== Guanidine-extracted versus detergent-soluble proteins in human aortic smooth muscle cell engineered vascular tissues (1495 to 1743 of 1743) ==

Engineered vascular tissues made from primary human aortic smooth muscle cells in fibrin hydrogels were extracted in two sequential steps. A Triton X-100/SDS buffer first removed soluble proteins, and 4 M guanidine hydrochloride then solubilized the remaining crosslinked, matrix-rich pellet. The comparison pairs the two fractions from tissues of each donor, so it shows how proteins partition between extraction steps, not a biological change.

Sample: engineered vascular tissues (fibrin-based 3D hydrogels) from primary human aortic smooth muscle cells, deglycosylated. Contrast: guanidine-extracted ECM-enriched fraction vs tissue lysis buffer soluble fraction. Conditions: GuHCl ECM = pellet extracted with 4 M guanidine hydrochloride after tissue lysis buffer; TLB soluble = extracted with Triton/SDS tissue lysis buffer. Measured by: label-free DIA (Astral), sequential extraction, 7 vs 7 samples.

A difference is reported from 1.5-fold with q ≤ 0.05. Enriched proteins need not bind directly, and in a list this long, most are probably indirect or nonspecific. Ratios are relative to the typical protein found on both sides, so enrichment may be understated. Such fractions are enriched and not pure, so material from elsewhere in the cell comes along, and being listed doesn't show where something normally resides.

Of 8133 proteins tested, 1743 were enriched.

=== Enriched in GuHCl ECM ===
gene	protein id	protein	fold change	consistent replicates
HELZ2	Q9BYK8	3'-5' exoribonuclease HELZ2	1.7x	7/7
FARP2	O94887	FERM, ARHGEF and pleckstrin domain-containing protein 2	1.7x	7/7
COQ6	Q9Y2Z9	Ubiquinone biosynthesis monooxygenase COQ6, mitochondrial	1.7x	7/7
PALS1	Q8N3R9	Protein PALS1	1.7x	7/7
ARL6IP4	Q66PJ3	ADP-ribosylation factor-like protein 6-interacting protein 4	1.7x	6/7
AHR	P35869	Aryl hydrocarbon receptor	1.7x	7/7
FBXL15	Q9H469	F-box/LRR-repeat protein 15	1.7x	6/7
KLHDC8B	Q8IXV7	Kelch domain-containing protein 8B	1.7x	6/6
KCTD10	Q9H3F6	BTB/POZ domain-containing adapter for CUL3-mediated RhoA degradation protein 3	1.7x	7/7
ZNF207	O43670	BUB3-interacting and GLEBS motif-containing protein ZNF207	1.7x	7/7
TUT7	Q5VYS8	Terminal uridylyltransferase 7	1.7x	7/7
SNX3	O60493	Sorting nexin-3	1.7x	7/7
SORBS3	O60504	Vinexin	1.7x	7/7
MYO1E	Q12965	Unconventional myosin-Ie	1.7x	7/7
MAP3K3	Q99759	Mitogen-activated protein kinase kinase kinase 3	1.7x	7/7
AIRIM	Q9NX04	AFG2-interacting ribosome maturation factor	1.7x	5/5
MPP1	Q00013	55 kDa erythrocyte membrane protein	1.7x	7/7
PPP2R3A	Q06190	Serine/threonine-protein phosphatase 2A regulatory subunit B'' subunit alpha	1.7x	7/7
XRN1	Q8IZH2	5'-3' exoribonuclease 1	1.7x	7/7
MAST2	Q6P0Q8	Microtubule-associated serine/threonine-protein kinase 2	1.7x	7/7
MED1	Q15648	Mediator of RNA polymerase II transcription subunit 1	1.7x	7/7
TEX10	Q9NXF1	Testis-expressed protein 10	1.7x	7/7
CSNK2B	P67868	Casein kinase II subunit beta	1.7x	6/7
VRK2	Q86Y07	Serine/threonine-protein kinase VRK2	1.7x	7/7
MRPL41	Q8IXM3	Large ribosomal subunit protein mL41	1.7x	6/7
ZC3H7A	Q8IWR0	Zinc finger CCCH domain-containing protein 7A	1.7x	7/7
KPNA5	O15131	Importin subunit alpha-6	1.7x	6/7
METAP2	P50579	Methionine aminopeptidase 2	1.7x	7/7
ZFAND2B	Q8WV99	AN1-type zinc finger protein 2B	1.7x	7/7
PCDHGA12	O60330	Protocadherin gamma-A12	1.7x	7/7
LARP1	Q6PKG0	La-related protein 1	1.7x	7/7
SYTL4	Q96C24	Synaptotagmin-like protein 4	1.7x	5/7
TRIP6	Q15654	Thyroid receptor-interacting protein 6	1.7x	7/7
PCF11	O94913	Pre-mRNA cleavage complex 2 protein Pcf11	1.7x	7/7
MRPL30	Q8TCC3	Large ribosomal subunit protein uL30m	1.7x	6/7
INO80C	Q6PI98	INO80 complex subunit C	1.7x	6/7
OAS2	P29728	2'-5'-oligoadenylate synthase 2	1.7x	6/6
EBNA1BP2	Q99848	Probable rRNA-processing protein EBP2	1.7x	6/7
KCMF1	Q1LZE1	E3 ubiquitin-protein ligase KCMF1	1.7x	7/7
DENND2B	P78524	DENN domain-containing protein 2B	1.7x	6/7
PHLDA3	Q9Y5J5	Pleckstrin homology-like domain family A member 3	1.7x	7/7
MYO10	Q9HD67	Unconventional myosin-X	1.7x	6/7
POP4	O95707	Ribonuclease P protein subunit p29	1.7x	7/7
MBNL1	Q9NR56	Muscleblind-like protein 1	1.7x	7/7
DGKZ	Q13574	Diacylglycerol kinase zeta	1.7x	6/7
ATF7IP	Q6VMQ6	Activating transcription factor 7-interacting protein 1	1.7x	7/7
NDUFA10	O95299	NADH dehydrogenase [ubiquinone] 1 alpha subcomplex subunit 10, mitochondrial	1.7x	7/7
PDLIM7	Q9NR12	PDZ and LIM domain protein 7	1.7x	7/7
DCLK1	O15075	Serine/threonine-protein kinase DCLK1	1.7x	7/7
ACTR8	Q9H981	Actin-related protein 8	1.7x	7/7
PRMT7	Q9NVM4	Protein arginine N-methyltransferase 7	1.7x	5/6
UACA	Q9BZF9	Uveal autoantigen with coiled-coil domains and ankyrin repeats	1.7x	7/7
CNOT4	O95628	CCR4-NOT transcription complex subunit 4	1.7x	6/7
CAD	P27708	Multifunctional protein CAD	1.7x	6/7
ZCCHC24	Q8N2G6	Zinc finger CCHC domain-containing protein 24	1.7x	7/7
MVB12B	Q9H7P6	Multivesicular body subunit 12B	1.7x	7/7
TRAF3	Q13114	TNF receptor-associated factor 3	1.7x	6/7
NFATC1	O95644	Nuclear factor of activated T-cells, cytoplasmic 1	1.7x	6/7
KCTD3	Q9Y597	BTB/POZ domain-containing protein KCTD3	1.7x	7/7
TJP2	Q9UDY2	Tight junction protein 2	1.7x	6/7
PRPF31	Q8WWY3	U4/U6 small nuclear ribonucleoprotein Prp31	1.7x	7/7
RASAL2	Q9UJF2	Ras GTPase-activating protein nGAP	1.7x	6/7
ACTB	P60709	Actin, cytoplasmic 1	1.7x	7/7
MRPS24	Q96EL2	Small ribosomal subunit protein uS3m	1.6x	7/7
RC3H1	Q5TC82	Roquin-1	1.6x	7/7
RHOBTB3	O94955	Rho-related BTB domain-containing protein 3	1.6x	7/7
HLTF	Q14527	Helicase-like transcription factor	1.6x	7/7
MORC3	Q14149	MORC family CW-type zinc finger protein 3	1.6x	7/7
CYTH2	Q2KI41	Cytohesin-2	1.6x	7/7
RBM4B	Q9BQ04	RNA-binding protein 4B	1.6x	6/7
HERC2	O95714	E3 ubiquitin-protein ligase HERC2	1.6x	6/7
RNF34	Q969K3	E3 ubiquitin-protein ligase RNF34	1.6x	7/7
ZC3H14	Q6PJT7	Zinc finger CCCH domain-containing protein 14	1.6x	7/7
AP3D1	O14617	AP-3 complex subunit delta-1	1.6x	7/7
PCDHGB5	Q9Y5G0	Protocadherin gamma-B5	1.6x	7/7
LOXL3	P58215	Lysyl oxidase homolog 3	1.6x	7/7
SUPT16H	Q9Y5B9	FACT complex subunit SPT16	1.6x	7/7
AMOTL2	Q9Y2J4	Angiomotin-like protein 2	1.6x	6/7
VEPH1	Q14D04	Ventricular zone-expressed PH domain-containing protein homolog 1	1.6x	7/7
TRIM21	P19474	E3 ubiquitin-protein ligase TRIM21	1.6x	7/7
FHL2	Q14192	Four and a half LIM domains protein 2	1.6x	7/7
RPL30	P62888	Large ribosomal subunit protein eL30	1.6x	7/7
COL15A1	P39059	Collagen alpha-1(XV) chain	1.6x	7/7
CAPN15	O75808	Calpain-15	1.6x	6/6
LENG9	Q96B70	Leukocyte receptor cluster member 9	1.6x	7/7
MTCL2	O94964	Microtubule cross-linking factor 2	1.6x	7/7
MRTO4	Q9UKD2	mRNA turnover protein 4 homolog	1.6x	7/7
JCAD	Q9P266	Junctional cadherin 5-associated protein	1.6x	6/7
OLFML3	Q9NRN5	Olfactomedin-like protein 3	1.6x	7/7
PPP2R2A	P63151	Serine/threonine-protein phosphatase 2A 55 kDa regulatory subunit B alpha isoform	1.6x	6/7
CFH	P08603	Complement factor H	1.6x	6/7
PWP1	Q13610	Periodic tryptophan protein 1 homolog	1.6x	6/7
KIF16B	Q96L93	Kinesin-like protein KIF16B	1.6x	5/6
SPATA2L	Q8IUW3	Spermatogenesis-associated protein 2-like protein	1.6x	6/6
NUP133	Q8WUM0	Nuclear pore complex protein Nup133	1.6x	6/7
RPS27L	Q71UM5	Ribosomal protein eS27-like	1.6x	6/7
CGAS	Q8N884	Cyclic GMP-AMP synthase	1.6x	6/7
SCD	O00767	Stearoyl-CoA desaturase	1.6x	6/7
USP40	Q9NVE5	Ubiquitin carboxyl-terminal hydrolase 40	1.6x	7/7
CACTIN	Q8WUQ7	Splicing factor Cactin	1.6x	5/6
CFAP410	O43822	Cilia- and flagella-associated protein 410	1.6x	7/7
RPS20	P60866	Small ribosomal subunit protein uS10	1.6x	7/7
NXF1	Q9UBU9	Nuclear RNA export factor 1	1.6x	7/7
NIPSNAP1	Q9BPW8	Protein NipSnap homolog 1	1.6x	7/7
PRPF3	O43395	U4/U6 small nuclear ribonucleoprotein Prp3	1.6x	6/7
ZC3H7B	Q9UGR2	Zinc finger CCCH domain-containing protein 7B	1.6x	7/7
PDF	Q9HBH1	Peptide deformylase, mitochondrial	1.6x	7/7
MRPL19	P49406	Large ribosomal subunit protein bL19m	1.6x	7/7
PPTC7	Q8NI37	Protein phosphatase PTC7 homolog	1.6x	7/7
YLPM1	P49750	YLP motif-containing protein 1	1.6x	6/7
USP16	Q9Y5T5	Ubiquitin carboxyl-terminal hydrolase 16	1.6x	5/7
NCBP3	Q53F19	Nuclear cap-binding protein subunit 3	1.6x	6/7
PRMT3	O60678	Protein arginine N-methyltransferase 3	1.6x	7/7
MRPS14	O60783	Small ribosomal subunit protein uS14m	1.6x	7/7
LTV1	Q96GA3	Protein LTV1 homolog	1.6x	6/7
IMPDH2	P12268	Inosine-5'-monophosphate dehydrogenase 2	1.6x	7/7
RNASEL	Q05823	2-5A-dependent ribonuclease	1.6x	7/7
NCBP2	P52298	Nuclear cap-binding protein subunit 2	1.6x	7/7
MRPL1	Q9BYD6	Large ribosomal subunit protein uL1m	1.6x	6/7
CSDE1	O75534	Cold shock domain-containing protein E1	1.6x	7/7
NUP88	Q99567	Nuclear pore complex protein Nup88	1.6x	7/7
ATP5F1B	P06576	ATP synthase F(1) complex subunit beta, mitochondrial	1.6x	6/7
TTC39B	Q5VTQ0	Tetratricopeptide repeat protein 39B	1.6x	7/7
MCM4	P33991	DNA replication licensing factor MCM4	1.6x	7/7
POLRMT	O00411	DNA-directed RNA polymerase, mitochondrial	1.6x	6/7
NADK2	Q4G0N4	NAD kinase 2, mitochondrial	1.6x	7/7
NUP214	P35658	Nuclear pore complex protein Nup214	1.6x	6/7
GTPBP1	O00178	GTP-binding protein 1	1.6x	7/7
KLHDC3	Q58CV6	Kelch domain-containing protein 3	1.6x	6/6
MCM3	P25205	DNA replication licensing factor MCM3	1.6x	7/7
ADAMTS12	P58397	A disintegrin and metalloproteinase with thrombospondin motifs 12	1.6x	5/5
EDC3	Q96F86	Enhancer of mRNA-decapping protein 3	1.6x	7/7
BMP2K	Q9NSY1	BMP-2-inducible protein kinase	1.6x	7/7
RBMS1	P29558	RNA-binding motif, single-stranded-interacting protein 1	1.6x	7/7
RCN2	Q14257	Reticulocalbin-2	1.6x	6/7
NUDT21	O43809	Cleavage and polyadenylation specificity factor subunit 5	1.6x	7/7
TSPYL5	Q86VY4	Testis-specific Y-encoded-like protein 5	1.6x	6/7
PALLD	Q8WX93	Palladin	1.6x	7/7
MAP4K3	Q8IVH8	Mitogen-activated protein kinase kinase kinase kinase 3	1.6x	7/7
NUP155	O75694	Nuclear pore complex protein Nup155	1.6x	6/7
CSRP1	P21291	Cysteine and glycine-rich protein 1	1.6x	7/7
TLK2	Q86UE8	Serine/threonine-protein kinase tousled-like 2	1.6x	7/7
KLF13	Q9Y2Y9	Krueppel-like factor 13	1.6x	7/7
RFC2	P35250	Replication factor C subunit 2	1.6x	7/7
FNDC3B	Q53EP0	Fibronectin type III domain-containing protein 3B	1.6x	6/7
MAP7D3	Q8IWC1	MAP7 domain-containing protein 3	1.6x	6/7
CIZ1	Q9ULV3	Cip1-interacting zinc finger protein	1.6x	6/7
LGALS8	O00214	Galectin-8	1.6x	7/7
PAMR1	Q6UXH9	Inactive serine protease PAMR1	1.6x	7/7
MPHOSPH6	Q99547	M-phase phosphoprotein 6	1.6x	6/7
NCK2	O43639	Cytoplasmic protein NCK2	1.6x	6/7
TRAPPC13	A5PLN9	Trafficking protein particle complex subunit 13	1.6x	7/7
MED25	Q71SY5	Mediator of RNA polymerase II transcription subunit 25	1.6x	7/7
SMC4	Q9NTJ3	Structural maintenance of chromosomes protein 4	1.6x	7/7
MRM3	Q9HC36	rRNA methyltransferase 3, mitochondrial	1.6x	6/7
CHST7	Q9NS84	Carbohydrate sulfotransferase 7	1.6x	7/7
ATXN1L	P0C7T5	Ataxin-1-like	1.6x	7/7
FILIP1L	Q4L180	Filamin A-interacting protein 1-like	1.6x	5/6
PLEKHA2	Q9HB19	Pleckstrin homology domain-containing family A member 2	1.6x	6/6
CTBP2	P56545	C-terminal-binding protein 2	1.6x	7/7
PCID2	Q5JVF3	PCI domain-containing protein 2	1.6x	7/7
PDLIM2	Q96JY6	PDZ and LIM domain protein 2	1.6x	7/7
RAB3IL1	Q8TBN0	Guanine nucleotide exchange factor for Rab-3A	1.6x	7/7
ANAPC1	Q9H1A4	Anaphase-promoting complex subunit 1	1.6x	7/7
PXDC1	Q5TGL8	PX domain-containing protein 1	1.6x	7/7
DIP2A	Q14689	Disco-interacting protein 2 homolog A	1.6x	7/7
RPL31	P62899	Large ribosomal subunit protein eL31	1.6x	6/7
RCL1	Q9Y2P8	RNA 3'-terminal phosphate cyclase-like protein	1.6x	7/7
ERLIN1	O75477	Erlin-1	1.6x	7/7
HDAC3	O15379	Histone deacetylase 3	1.6x	7/7
LMO4	P61968	LIM domain transcription factor LMO4	1.6x	6/6
NKTR	P30414	NK-tumor recognition protein	1.6x	6/7
GLI2	P10070	Zinc finger protein GLI2	1.6x	6/7
KCTD9	Q7L273	BTB/POZ domain-containing protein KCTD9	1.6x	7/7
EIF3I	Q13347	Eukaryotic translation initiation factor 3 subunit I	1.6x	7/7
CAPZB	P47756	F-actin-capping protein subunit beta	1.6x	6/7
PTRH1	Q86Y79	Peptidyl-tRNA hydrolase	1.6x	6/7
PCOLCE	Q15113	Procollagen C-endopeptidase enhancer 1	1.6x	7/7
HDAC5	Q9UQL6	Histone deacetylase 5	1.6x	6/7
MCM5	P33992	DNA replication licensing factor MCM5	1.6x	7/7
PIP4K2B	P78356	Phosphatidylinositol 5-phosphate 4-kinase type-2 beta	1.6x	7/7
KIF1C	O43896	Kinesin-like protein KIF1C	1.6x	7/7
IGF2BP1	Q9NZI8	Insulin-like growth factor 2 mRNA-binding protein 1	1.6x	6/7
ARHGAP5	Q13017	Rho GTPase-activating protein 5	1.6x	7/7
LRRC41	Q15345	Leucine-rich repeat-containing protein 41	1.6x	7/7
ELAVL1	Q15717	ELAV-like protein 1	1.6x	7/7
LARP7	Q4G0J3	La-related protein 7	1.6x	5/7
BUD31	P41223	Protein BUD31 homolog	1.6x	6/7
FHL1	Q13642	Four and a half LIM domains protein 1	1.6x	7/7
MICALL2	Q8IY33	MICAL-like protein 2	1.6x	7/7
POLDIP2	Q9Y2S7	Polymerase delta-interacting protein 2	1.6x	7/7
DARS1	P14868	Aspartate--tRNA ligase, cytoplasmic	1.6x	7/7
RBM27	Q9P2N5	RNA-binding protein 27	1.5x	6/7
MIOS	Q9NXC5	GATOR2 complex protein MIOS	1.5x	7/7
UNC119	Q13432	Protein unc-119 homolog A	1.5x	7/7
BLZF1	Q9H2G9	Golgin-45	1.5x	6/7
ARHGAP23	Q9P227	Rho GTPase-activating protein 23	1.5x	7/7
DNLZ	Q5SXM8	DNL-type zinc finger protein	1.5x	7/7
CCT6A	P40227	T-complex protein 1 subunit zeta	1.5x	7/7
CHPF	Q8IZ52	Chondroitin sulfate synthase 2	1.5x	7/7
MAGI2	Q86UL8	Membrane-associated guanylate kinase, WW and PDZ domain-containing protein 2	1.5x	6/6
AGAP3	Q96P47	Arf-GAP with GTPase, ANK repeat and PH domain-containing protein 3	1.5x	7/7
RFK	Q969G6	Riboflavin kinase	1.5x	6/7
USP3	Q9Y6I4	Ubiquitin carboxyl-terminal hydrolase 3	1.5x	6/6
LARP6	Q9BRS8	La-related protein 6	1.5x	7/7
AP2A2	O94973	AP-2 complex subunit alpha-2	1.5x	7/7
CREBBP	Q92793	CREB-binding protein	1.5x	7/7
PNO1	Q9NRX1	RNA-binding protein PNO1	1.5x	7/7
NPHP3	Q7Z494	Nephrocystin-3	1.5x	6/7
HNRNPUL1	Q9BUJ2	Heterogeneous nuclear ribonucleoprotein U-like protein 1	1.5x	7/7
FBXL19	Q6PCT2	F-box/LRR-repeat protein 19	1.5x	4/4
ACOT11	Q8WXI4	Acyl-coenzyme A thioesterase 11	1.5x	5/6
MYO6	Q9UM54	Unconventional myosin-VI	1.5x	7/7
EXOSC8	Q96B26	Exosome complex component RRP43	1.5x	7/7
TNS2	Q63HR2	Tensin-2	1.5x	7/7
TNS1	Q9HBL0	Tensin-1	1.5x	7/7
CLP1	A2VE01	Polyribonucleotide 5'-hydroxyl-kinase Clp1	1.5x	7/7
TNFAIP3	P21580	Tumor necrosis factor alpha-induced protein 3	1.5x	7/7
KDM2A	Q9Y2K7	Lysine-specific demethylase 2A	1.5x	7/7
AIMP2	Q13155	Aminoacyl tRNA synthase complex-interacting multifunctional protein 2	1.5x	7/7
EIPR1	Q53HC9	EARP and GARP complex-interacting protein 1	1.5x	6/7
SMTN	P53814	Smoothelin	1.5x	6/7
LIMS1	P48059	LIM and senescent cell antigen-like-containing domain protein 1	1.5x	7/7
RBBP5	Q15291	Retinoblastoma-binding protein 5	1.5x	6/7
SELENOH	Q8IZQ5	Selenoprotein H	1.5x	6/7
MTIF2	P46199	Translation initiation factor IF-2, mitochondrial	1.5x	7/7
SBF1	O95248	Myotubularin-related protein 5	1.5x	6/7
ABCF1	Q8NE71	ATP-binding cassette sub-family F member 1	1.5x	7/7
RNF213	Q63HN8	E3 ubiquitin-protein ligase RNF213	1.5x	6/7
MRPL58	Q14197	Large ribosomal subunit protein mL62	1.5x	6/7
SSBP1	Q04837	Single-stranded DNA-binding protein, mitochondrial	1.5x	6/7
WDR4	P57081	tRNA (guanine-N(7)-)-methyltransferase non-catalytic subunit WDR4	1.5x	6/7
SBF2	Q86WG5	Myotubularin-related protein 13	1.5x	6/7
ERAL1	O75616	GTPase Era, mitochondrial	1.5x	7/7
AIMP1	Q12904	Aminoacyl tRNA synthase complex-interacting multifunctional protein 1	1.5x	7/7
KEAP1	Q14145	Kelch-like ECH-associated protein 1	1.5x	7/7
AKAP11	Q9UKA4	A-kinase anchor protein 11	1.5x	7/7
HSPB8	Q9UJY1	Heat shock protein beta-8	1.5x	7/7
RAB3B	P20337	Ras-related protein Rab-3B	1.5x	6/7
PTN	P21246	Pleiotrophin	1.5x	6/6
SPATS2L	Q9NUQ6	SPATS2-like protein	1.5x	7/7
RAE1	P78406	mRNA export factor RAE1	1.5x	7/7
RNF41	Q9H4P4	E3 ubiquitin-protein ligase NRDP1	1.5x	6/7
CHPF2	Q9P2E5	Chondroitin sulfate glucuronyltransferase	1.5x	7/7
EMG1	Q92979	Ribosomal RNA small subunit methyltransferase NEP1	1.5x	7/7
TCF25	Q9BQ70	Ribosome quality control complex subunit TCF25	1.5x	7/7
MSRB2	Q9Y3D2	Methionine-R-sulfoxide reductase B2, mitochondrial	1.5x	7/7
MED16	Q9Y2X0	Mediator of RNA polymerase II transcription subunit 16	1.5x	7/7
THBS2	P35442	Thrombospondin-2	1.5x	7/7